Title: Mus musculus NEDD8-conjugating enzyme UBE2F (Ube2f)

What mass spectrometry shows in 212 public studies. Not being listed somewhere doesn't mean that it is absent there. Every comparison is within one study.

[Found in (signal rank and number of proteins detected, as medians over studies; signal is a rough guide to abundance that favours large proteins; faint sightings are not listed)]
- muscle stem cells | no. 1100 of 6900 (1 study)
- RAW264.7 cells (Mus musculus with Streptococcus suis) | no. 920 of 2800 (1 study)
- E0771 cells | no. 1400 of 6000 (1 study)
- muscle | no. 1300 of 3500 (1 study)
- cancer-associated fibroblasts | no. 1800 of 5500 (1 study)
- skeletal muscle | no. 1800 of 4200 (6 studies, 1200 to 3100)
- BV-2 cells | no. 2500 of 8100 (1 study)
- cerebral cortex | no. 2400 of 7000 (5 studies, 2000 to 5400)
- RAW264.7 cells | no. 2200 of 6200 (1 study)
- hippocampus | no. 2300 of 6300 (8 studies, middle half 2200 to 3900)
- cultured hippocampal neurons | no. 2000 of 4400 (1 study)
- pancreas | no. 2200 of 4800 (4 studies, 280 to 3300)
- reticulocytes | no. 1600 of 2500 (1 study)
- BMA3.1A7 cells | no. 2400 of 5500 (1 study)
- neural progenitor cells | no. 2600 of 6300 (1 study)
- cerebellum | no. 2600 of 6500 (2 studies, 2100 to 3200)
- sciatic nerve | no. 2700 of 6700 (4 studies, 1900 to 3800)
- neural retina | no. 2700 of 6200 (2 studies, 2700 to 2800)
- prefrontal cortex | no. 2700 of 6200 (3 studies, 2700 to 4100)
- quadriceps muscle | no. 2400 of 4700 (2 studies, 2000 to 2900)
- Hoxb8-derived macrophages | no. 2600 of 5100 (2 studies, 2000 to 3100)
- iKras PDAC cells | no. 2600 of 5100 (1 study)
- bone marrow inflammatory monocytes | no. 3100 of 6700 (1 study)
- small cell lung cancer cells | no. 2900 of 5700 (1 study)
- spinal cord stem cell cultures | no. 3300 of 7700 (1 study)
- embryo head | no. 3300 of 7400 (1 study)
- round spermatids | no. 3000 of 6100 (2 studies, 2200 to 3700)
- diaphragm | no. 3000 of 6100 (1 study)
- IMG microglial cells | no. 3500 of 8300 (1 study)
- heart | no. 2700 of 4800 (12 studies, middle half 2200 to 3300)
- gastrocnemius muscle | no. 2700 of 4700 (2 studies, 2300 to 3100)
- MutuDC cells | no. 3200 of 6400 (1 study)
- primary neurons | no. 3800 of 9200 (1 study)
- J774A.1 cells | no. 3100 of 5900 (1 study)
- hematopoietic progenitor cells | no. 3300 of 6600 (1 study)
- Hoxb8 progenitor cells | no. 2800 of 4800 (1 study)
- right ventricle | no. 2900 of 5000 (2 studies, 2800 to 3000)
- cultured microglia | no. 3500 of 7000 (1 study)
- B16-F10 cells | no. 3600 of 7400 (1 study)
- pancreatic epithelial cells | no. 3100 of 5400 (1 study)
- hypothalamus | no. 3300 of 6300 (3 studies, 3000 to 4400)
- NIH-3T3 cells | no. 3500 of 6800 (1 study)
- lung neutrophils | no. 2800 of 4200 (1 study)
- left ventricle | no. 3000 of 4900 (3 studies, 2700 to 3100)
- nucleus accumbens | no. 3200 of 5400 (1 study)
- pluripotent stem cells | no. 3600 of 7000 (1 study)
- testis | no. 3900 of 7800 (4 studies, 3400 to 4800)
- colon epithelial cells | no. 3800 of 7300 (2 studies, 3400 to 4100)
- immortalized bone marrow-derived macrophages | no. 3200 of 5100 (3 studies, 2700 to 3600)
- embryonic stem cells | no. 3400 of 5900 (8 studies, middle half 2900 to 4100)
- soleus muscle | no. 3100 of 5000 (3 studies, 2800 to 3500)
- intestine | no. 3900 of 7800 (2 studies, 3900 to 4000)
- pancreatic cancer cells | no. 3800 of 7100 (1 study)
- lung | no. 3600 of 6300 (3 studies, 1600 to 3700)
- pericytes | no. 3200 of 5000 (1 study)
- calvarial osteoblasts | no. 3200 of 4800 (1 study)
- CD8+ T cells | no. 3800 of 6900 (6 studies, 2300 to 4900)
- microglia | no. 3700 of 6600 (4 studies, 2500 to 4400)
- lung fibroblasts | no. 3900 of 7100 (1 study)
- forebrain | no. 4000 of 7600 (1 study)
- retina | no. 3900 of 6900 (2 studies, 3800 to 4000)
- spleen | no. 4200 of 8100 (7 studies, 2500 to 5200)
- embryonic fibroblasts | no. 3900 of 6900 (9 studies, middle half 2800 to 4600)
- γδT17 cells | no. 3700 of 6100 (1 study)
- striatum | no. 3900 of 6700 (2 studies, 3800 to 4100)
- CD4+ T cells | no. 3900 of 6600 (4 studies, 2700 to 4800)
- LM3 cells | no. 3700 of 5800 (1 study)
- primary myoblasts | no. 3700 of 6000 (1 study)
- hepatoma cells | no. 4500 of 8600 (1 study)
- gonadal white adipocytes | no. 4200 of 7600 (1 study)
- liver | no. 3900 of 6500 (18 studies, middle half 3400 to 4500)
- femur | no. 3800 of 6200 (1 study)
- brain | no. 3700 of 5900 (14 studies, middle half 2700 to 4300)
- dorsal root ganglion | no. 4600 of 8800 (2 studies, 3700 to 5500)
- mast cells | no. 4000 of 6600 (1 study)
- Ba/F3 cells | no. 3600 of 5300 (2 studies, 3300 to 3800)
- gastruloids | no. 3500 of 5000 (1 study)
- forearm bone | no. 4000 of 6400 (1 study)
- ovary | no. 4100 of 6900 (2 studies, 4100 to 4200)
- podocytes | no. 4300 of 7400 (1 study)
- bEnd.3 cells | no. 3700 of 5600 (1 study)
- stomach | no. 4400 of 7700 (1 study)
- spermatogonia | no. 4300 of 7300 (1 study)
- AML cells | no. 3800 of 5600 (1 study)
- spermatocytes | no. 4200 of 7000 (1 study)
- thymus | no. 4500 of 8000 (1 study)
- pelvis | no. 4000 of 6100 (1 study)
- right atrium | no. 3800 of 5500 (1 study)
- small intestine | no. 4200 of 6900 (1 study)
- pancreatic islets | no. 4000 of 5900 (3 studies, 2500 to 4400)
- fibroblasts | no. 4700 of 7900 (1 study)
- thalamus | no. 4900 of 8800 (1 study)
- ML-1 cells | no. 4400 of 7000 (1 study)
- blood progenitor cells | no. 4800 of 8300 (1 study)
- kidney | no. 4700 of 7700 (6 studies, 530 to 7100)
- colon | no. 5100 of 8800 (3 studies, 3400 to 5200)
- bone marrow-derived macrophages | no. 4500 of 7000 (4 studies, 3900 to 4900)
- thoracic aorta | no. 4900 of 7900 (1 study)
- T cells | no. 4700 of 7400 (1 study)
- liver sinusoidal endothelial cells | no. 4500 of 6500 (1 study)
- lymph node T cells | no. 4700 of 7000 (1 study)
- anterior presomitic mesoderm | no. 5000 of 7800 (1 study)
- cytotoxic T cells | no. 4600 of 6600 (1 study)
- spinal cord macrophages | no. 5300 of 8400 (1 study)
- C2C12 cells | no. 4900 of 7200 (1 study)
- Th2 cells | no. 5000 of 7200 (2 studies, 4900 to 5000)
- Hepa 1-6 cells | no. 5200 of 7800 (1 study)
- hippocampal neurons | no. 5300 of 8000 (1 study)
- posterior presomitic mesoderm | no. 5300 of 7800 (1 study)
- cortical neurons | no. 5300 of 7700 (2 studies, 4600 to 5900)

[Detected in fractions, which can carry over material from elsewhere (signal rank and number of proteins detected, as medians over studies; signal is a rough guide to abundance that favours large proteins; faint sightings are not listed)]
- cerebral cortex, cytosol | no. 2300 of 8200 (1 study)
- hippocampus, cytosol | no. 2300 of 7800 (1 study)

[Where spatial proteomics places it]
- plasma membrane | E14TG2a cells

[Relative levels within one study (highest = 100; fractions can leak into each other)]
- right ventricle 100, left ventricle 90, left atrium 50, right atrium 48
- sciatic nerve 100, dorsal spinal cord 62, dorsal root ganglion 42, paw skin 26
- fractions of neural stem cells: cytosol 100, whole 52, nucleus 11

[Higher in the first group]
- primary B cells from mouse lymph nodes, activated in culture | LPS + IL-4 stimulation vs naive | 2.1-fold (n=3)
- splenic CD23+ B cells from mice, purified and stimulated in vitro | TLR9 ligand added vs none, in wild-type B cells stimulated with anti-IgM and anti-CD40 | 1.4-fold (n=4)
- splenic CD23+ B cells from mice, purified and stimulated in vitro | TLR9 ligand added vs none, in Rock1 knockout B cells stimulated with anti-IgM and anti-CD40 | 1.3-fold (n=4)
- brain of C57BL/6J mice | 4 weeks vs 1 week of age | 1.7-fold (n=9)
- immortalized mouse embryonic fibroblasts | Clpp knockout plus Lonp1 knockdown vs control | quantified only in CLPP KO + LONP1 KD (n=3)
- immortalized mouse embryonic fibroblasts | Lonp1 siRNA knockdown vs non-targeting siRNA, both in Clpp knockout cells | quantified only in CLPP KO + LONP1 KD (n=3)
- immortalized adult-derived mouse microglial (IMG) cells | LPS (24 h) vs untreated, in wild type cells | 1.5-fold (n=3)
- cytoplasmic fraction of livers from 3-month-old C57BL/6 mice | hepatocyte-specific Atg7 knockout vs control | 1.8-fold
- cytoplasmic fraction of livers from 3-month-old C57BL/6 mice | hepatocyte Atg7 knockout with p62 S351A vs control | 1.5-fold
- mouse macrophages in culture | Neisseria OMVs (50 µg/mL, 24 h) vs PBS | 1.7-fold (n=3)
- cultured primary mouse mast cells | IL-4 and IL-33 vs untreated | 1.6-fold (n=4)
- MutuDC dendritic cell line from mouse | CpG vs mock | 2.2-fold (n=3)

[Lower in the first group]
- mouse embryonic fibroblasts and early iPSC colonies during reprogramming with Yamanaka factors | CYLD-deficient vs wild-type, day 3 of reprogramming | 1.6-fold (n=3)
- mouse embryonic fibroblasts and early iPSC colonies during reprogramming with Yamanaka factors | CYLD-deficient vs wild-type, day 4 of reprogramming | 2.5-fold (n=3)
- gastrocnemius muscle of adult male mice | COX10 knockout vs wild type | 1.9-fold (n=3)
- mouse Hepa1-6 hepatoma cells | 6-AN/Cys@ZIF-8 (24 h) vs untreated | 1.8-fold (n=4)
- hypothalamus of male diet-induced obese C57BL/6J mice | GLP-1RA vs vehicle | 1.6-fold (n=5)
- oocytes isolated from mouse ovaries | postnatal day 5 vs day 2 | 4.7-fold (n=6)
- primary hepatocytes isolated from liver of adult male C57BL/6NTac mice and 2D-cultured vs liver of adult male C57BL/6NTac mice | 24 h 2D culture of primary hepatocytes vs whole liver | 5-fold (n=8)

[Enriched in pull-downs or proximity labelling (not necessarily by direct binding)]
- acyl-biotin exchange pull-downs from immortalized mouse bone marrow-derived macrophages | hydroxylamine-treated vs no-hydroxylamine control, untreated cells | quantified only in untreated HA+ (n=3)
- acyl-biotin exchange pull-downs from immortalized mouse bone marrow-derived macrophages | hydroxylamine-treated vs no-hydroxylamine control, LPS-stimulated cells | quantified only in LPS HA+ (n=3)

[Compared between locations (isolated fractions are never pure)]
- Mus musculus nuclear extract | kidney vs liver, ZT4 | 1.8-fold higher (n=3)
- Mus musculus nuclear extract | kidney vs liver, ZT7 | 1.8-fold higher (n=3)
- mouse neural stem cells | nucleus vs whole cell input | 4.1-fold lower (n=4)
- mouse neural stem cells | nucleus vs cytosol | 7.6-fold lower (n=4)
- heart tissue of mice | right atrium vs right ventricle | 2.1-fold lower (n=3)

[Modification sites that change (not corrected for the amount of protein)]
- Y179 phosphotyrosine (Q9CY34): mouse NMuMG mammary epithelial cells stably expressing the indicated construct | Fgfr2 lacking exon 18 vs full-length Fgfr2 | 3-fold higher (n=3)
- Y75 phosphotyrosine (Q9CY34): mouse NMuMG mammary epithelial cells stably expressing the indicated construct | Fgfr2 lacking exon 18 vs full-length Fgfr2 | 2.1-fold higher (n=3)